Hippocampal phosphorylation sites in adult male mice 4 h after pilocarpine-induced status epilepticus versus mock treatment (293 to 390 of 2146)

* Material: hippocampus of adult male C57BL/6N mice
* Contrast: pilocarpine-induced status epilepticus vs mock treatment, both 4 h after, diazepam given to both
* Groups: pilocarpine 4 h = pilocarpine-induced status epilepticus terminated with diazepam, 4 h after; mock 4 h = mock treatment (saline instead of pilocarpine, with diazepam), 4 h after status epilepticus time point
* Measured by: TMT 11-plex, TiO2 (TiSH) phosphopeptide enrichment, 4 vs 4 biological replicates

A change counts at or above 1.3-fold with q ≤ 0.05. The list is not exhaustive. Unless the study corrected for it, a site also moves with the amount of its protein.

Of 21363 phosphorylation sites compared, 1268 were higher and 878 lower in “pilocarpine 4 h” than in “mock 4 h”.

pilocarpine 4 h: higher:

| gene | site | protein id | description | fold change | consistent replicates | q |
| --- | --- | --- | --- | --- | --- | --- |
| Lmnb1 | S24 | P14733 | Lamin-B1 | 2.4× | 4/4 | 3e-05 |
| Zhx1 | S202 | P70121 | Zinc fingers and homeoboxes protein 1 | 2.4× | 4/4 | 7e-05 |
| Arhgef2 | S649 | Q60875 | Rho guanine nucleotide exchange factor 2 | 2.3× | 4/4 | 5e-06 |
| Hp1bp3 | S249 | Q3TEA8 | Heterochromatin protein 1-binding protein 3 | 2.3× | 4/4 | 6e-06 |
| Cbx5 | S93 | Q61686 | Chromobox protein homolog 5 | 2.3× | 4/4 | 9e-05 |
| Thumpd1 | S119 | Q99J36 | THUMP domain-containing protein 1 | 2.3× | 4/4 | 0.0002 |
| Supt16h | S1023 | Q920B9 | FACT complex subunit SPT16 | 2.3× | 4/4 | 0.0002 |
| Nars1 | S90 | Q8BP47 | Asparagine--tRNA ligase, cytoplasmic | 2.3× | 4/4 | 4e-05 |
| Spen | S647 | Q62504 | Msx2-interacting protein | 2.3× | 4/4 | 0.0005 |
| Supt16h | S1026 | Q920B9 | FACT complex subunit SPT16 | 2.3× | 4/4 | 2e-05 |
| Gabpa | S303 | Q00422 | GA-binding protein alpha chain | 2.3× | 4/4 | 0.0002 |
| St13 | S51 | Q99L47 | Hsc70-interacting protein | 2.3× | 4/4 | 0.0002 |
| Map2 | S883 | P20357 | Microtubule-associated protein 2 | 2.3× | 4/4 | 0.0006 |
| Fam169a | S512 | Q5XG69 | Soluble lamin-associated protein of 75 kDa | 2.3× | 4/4 | 6e-05 |
| Pnn | S702 | O35691 | Pinin | 2.3× | 4/4 | 1e-05 |
| Pcdhgc3 | S780 | Q91XX1 | Protocadherin gamma-C3 | 2.3× | 4/4 | 1e-06 |
| Camk4 | S433 | P08414 | Calcium/calmodulin-dependent protein kinase type IV | 2.3× | 4/4 | 5e-06 |
| Smarcc1 | S356 | P97496 | SWI/SNF complex subunit SMARCC1 | 2.3× | 4/4 | 4e-05 |
| Atrx | S940 | Q61687 | Transcriptional regulator ATRX | 2.3× | 4/4 | 3e-06 |
| Fam169a | S499 | Q5XG69 | Soluble lamin-associated protein of 75 kDa | 2.3× | 4/4 | 9e-06 |
| Rbm42 | S133 | Q91V81 | RNA-binding protein 42 | 2.3× | 4/4 | 0.001 |
| Mepce | S126 | Q8K3A9 | 7SK snRNA methylphosphate capping enzyme | 2.3× | 4/4 | 3e-05 |
| Nipbl | S768 | Q6KCD5 | Nipped-B-like protein | 2.3× | 4/4 | 0.0001 |
| Rhbdf1 | S391 | Q6PIX5 | Inactive rhomboid protein 1 | 2.3× | 4/4 | 3e-05 |
| Celf4 | S164 | Q7TSY6 | CUGBP Elav-like family member 4 | 2.3× | 4/4 | 5e-05 |
| Pnisr | S290 | A2AJT4 | Arginine/serine-rich protein PNISR | 2.3× | 4/4 | 0.0004 |
| Nptn | T383 | P97300 | Neuroplastin | 2.2× | 4/4 | 7e-06 |
| Map2 | S447 | P20357 | Microtubule-associated protein 2 | 2.2× | 4/4 | 0.0001 |
| Pnn | S698 | O35691 | Pinin | 2.2× | 4/4 | 2e-05 |
| Copb1 | S371 | Q9JIF7 | Coatomer subunit beta | 2.2× | 4/4 | 6e-06 |
| Zc3h14 | S390 | Q8BJ05 | Zinc finger CCCH domain-containing protein 14 | 2.2× | 4/4 | 1e-05 |
| Riox1 | T109 | Q9JJF3 | Ribosomal oxygenase 1 | 2.2× | 4/4 | 2e-05 |
| Cbx3 | S93 | P23198 | Chromobox protein homolog 3 | 2.2× | 4/4 | 6e-05 |
| Map2 | S365 | P20357 | Microtubule-associated protein 2 | 2.2× | 4/4 | 3e-05 |
| Rps6 | S246 | P62754 | Small ribosomal subunit protein eS6 | 2.2× | 4/4 | 9e-05 |
| Aars1 | S399 | Q8BGQ7 | Alanine--tRNA ligase, cytoplasmic | 2.2× | 4/4 | 2e-06 |
| Supt16h | S650 | Q920B9 | FACT complex subunit SPT16 | 2.2× | 4/4 | 1e-05 |
| Tra2a | S237 | Q6PFR5 | Transformer-2 protein homolog alpha | 2.2× | 4/4 | 6e-06 |
| Eif4b | T420 | Q8BGD9 | Eukaryotic translation initiation factor 4B | 2.2× | 4/4 | 6e-05 |
| Mybbp1a | S1280 | Q7TPV4 | Myb-binding protein 1A | 2.2× | 4/4 | 1e-06 |
| Mkl2 | S913 | Q5DTZ3 | MKL/myocardin-like protein 2 | 2.2× | 4/4 | 0.007 |
| Atp2b3 | S316 | A2ALL9 | Calcium-transporting ATPase | 2.2× | 4/4 | 0.0007 |
| Slc6a11 | S21 | P31650 | Sodium- and chloride-dependent GABA transporter 3 | 2.2× | 4/4 | 0.0001 |
| Sh3bgrl3 | S22 | Q91VW3 | SH3 domain-binding glutamic acid-rich-like protein 3 | 2.2× | 4/4 | 4e-05 |
| Cadm3 | S386 | Q99N28 | Cell adhesion molecule 3 | 2.2× | 4/4 | 8e-06 |
| Rps6 | S247 | P62754 | Small ribosomal subunit protein eS6 | 2.2× | 4/4 | 9e-05 |
| Map2 | S361 | P20357 | Microtubule-associated protein 2 | 2.2× | 4/4 | 0.0002 |
| Map2 | S888 | P20357 | Microtubule-associated protein 2 | 2.2× | 4/4 | 0.0006 |
| Ccdc50 | S297 | Q810U5 | Coiled-coil domain-containing protein 50 | 2.2× | 4/4 | 0.0002 |

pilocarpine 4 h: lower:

| gene | residue | accession | name | fold change | consistent replicates | q |
| --- | --- | --- | --- | --- | --- | --- |
| Fam169a | S328 | Q5XG69 | Soluble lamin-associated protein of 75 kDa | 1.7× | 4/4 | 0.003 |
| Amer3 | S358 | Q6NS69 | APC membrane recruitment protein 3 | 1.7× | 4/4 | 0.0002 |
| Zc3h4 | S1270 | Q6ZPZ3 | Zinc finger CCCH domain-containing protein 4 | 1.7× | 4/4 | 2e-05 |
| Fam13c | S562 | Q9DBR2 | Protein FAM13C | 1.7× | 4/4 | 0.0004 |
| Phax | T159 | Q9JJT9 | Phosphorylated adapter RNA export protein | 1.7× | 4/4 | 0.001 |
| Setd2 | S94 | E9Q5F9 | Histone-lysine N-methyltransferase SETD2 | 1.7× | 4/4 | 0.03 |
| Rps6ka5 | T839 | Q8C050 | Ribosomal protein S6 kinase alpha-5 | 1.6× | 4/4 | 0.007 |
| Syne2 | S6492 | Q6ZWQ0 | Nesprin-2 | 1.6× | 4/4 | 2e-05 |
| Bod1l | T2890 | E9Q6J5 | Biorientation of chromosomes in cell division protein 1-like 1 | 1.6× | 4/4 | 0.0002 |
| Luzp1 | S887 | Q8R4U7 | Leucine zipper protein 1 | 1.6× | 4/4 | 0.02 |
| Map4 | S876 | P27546 | Microtubule-associated protein 4 | 1.6× | 4/4 | 0.04 |
| Zfp831 | S239 | A2ADM8 | Zinc finger protein 831 | 1.6× | 4/4 | 5e-05 |
| Rsf1 | S350 | E9PWW9 | Remodeling and spacing factor 1 | 1.6× | 4/4 | 0.0005 |
| Kat7 | S59 | Q5SVQ0 | Histone acetyltransferase KAT7 | 1.6× | 4/4 | 0.0001 |
| Rnps1 | S27 | Q99M28 | RNA-binding protein with serine-rich domain 1 | 1.6× | 4/4 | 0.003 |
| Usp47 | S868 | Q8BY87 | Ubiquitin carboxyl-terminal hydrolase 47 | 1.6× | 4/4 | 0.02 |
| Sltm | S421 | Q8CH25 | SAFB-like transcription modulator | 1.6× | 4/4 | 0.007 |
| Syngap1 | S1118 | F6SEU4 | Ras/Rap GTPase-activating protein SynGAP | 1.6× | 4/4 | 4e-05 |
| Rftn2 | T401 | Q8CHX7 | Raftlin-2 | 1.6× | 4/4 | 6e-05 |
| Map4 | S760 | P27546 | Microtubule-associated protein 4 | 1.6× | 4/4 | 0.0002 |
| Elfn1 | T517 | Q8C8T7 | Protein ELFN1 | 1.6× | 4/4 | 6e-05 |
| Lppr4 | S427 | A0A0G2JGY9 | Lipid phosphate phosphatase-related protein type 4 | 1.6× | 4/4 | 0.0002 |
| Srrm2 | S778 | Q8BTI8 | Serine/arginine repetitive matrix protein 2 | 1.6× | 4/4 | 2e-05 |
| Ranbp2 | T779 | Q9ERU9 | E3 SUMO-protein ligase RanBP2 | 1.6× | 4/4 | 2e-05 |
| Btf3 | T80 | Q64152 | Transcription factor BTF3 | 1.6× | 4/4 | 0.001 |
| Chrm3 | S577 | Q9ERZ3 | Muscarinic acetylcholine receptor M3 | 1.6× | 4/4 | 0.01 |
| Aimp1 | S138 | P31230 | Aminoacyl tRNA synthase complex-interacting multifunctional protein 1 | 1.6× | 4/4 | 0.0003 |
| Ski | S340 | Q60698 | Ski oncogene | 1.6× | 4/4 | 0.0006 |
| D5Ertd579e | S157 | E9QPJ5 | DNA segment, Chr 5, ERATO Doi 579, expressed | 1.6× | 4/4 | 4e-05 |
| Zfp532 | S297 | S4R2I9 | Zinc finger protein 532 | 1.6× | 4/4 | 0.0005 |
| Lppr4 | S620 | A0A0G2JGY9 | Lipid phosphate phosphatase-related protein type 4 | 1.6× | 4/4 | 0.007 |
| Fam98c | S129 | E9PYD1 | Family with sequence similarity 98, member C | 1.6× | 4/4 | 1e-05 |
| Gabra4 | T423 | Q9D6F4 | Gamma-aminobutyric acid receptor subunit alpha-4 | 1.6× | 4/4 | 0.002 |
| Mdc1 | S1454 | Q5PSV9 | Mediator of DNA damage checkpoint protein 1 | 1.6× | 4/4 | 0.0003 |
| Dcaf8 | S72 | Q8N7N5 | DDB1- and CUL4-associated factor 8 | 1.6× | 4/4 | 0.0006 |
| Caskin1 | S921 | Q6P9K8 | Caskin-1 | 1.6× | 4/4 | 0.02 |
| Plcb1 | T1214 | Q9Z1B3 | 1-phosphatidylinositol 4,5-bisphosphate phosphodiesterase beta-1 | 1.6× | 4/4 | 0.002 |
| Gprin1 | T575 | Q3UNH4 | G protein-regulated inducer of neurite outgrowth 1 | 1.6× | 4/4 | 0.002 |
| Farp1 | T9 | F8VPU2 | FERM, ARHGEF and pleckstrin domain-containing protein 1 | 1.6× | 4/4 | 0.02 |
| Kcnh7 | T882 | Q9ER47 | Voltage-gated inwardly rectifying potassium channel KCNH7 | 1.6× | 4/4 | 0.0001 |
| Srrm1 | S424 | Q52KI8 | Serine/arginine repetitive matrix protein 1 | 1.6× | 4/4 | 0.004 |
| Agap2 | T838 | Q3UHD9 | Arf-GAP with GTPase, ANK repeat and PH domain-containing protein 2 | 1.6× | 4/4 | 0.0008 |
| Hivep3 | S749 | A2A884 | Transcription factor HIVEP3 | 1.6× | 4/4 | 0.0003 |
| Acly | S457 | Q91V92 | ATP-citrate synthase | 1.6× | 4/4 | 0.01 |
| Bclaf1 | S883 | Q8K019 | Bcl-2-associated transcription factor 1 | 1.6× | 4/4 | 0.004 |
| Nemf | S791 | Q8CCP0 | Ribosome quality control complex subunit NEMF | 1.6× | 4/4 | 0.004 |
| Edf1 | S53 | Q9JMG1 | Endothelial differentiation-related factor 1 | 1.6× | 4/4 | 0.0004 |
| Nos1 | S293 | Q9Z0J4 | Nitric oxide synthase, brain | 1.6× | 4/4 | 0.004 |
| Gabrb3 | S356 | P63080 | Gamma-aminobutyric acid receptor subunit beta-3 | 1.6× | 4/4 | 0.006 |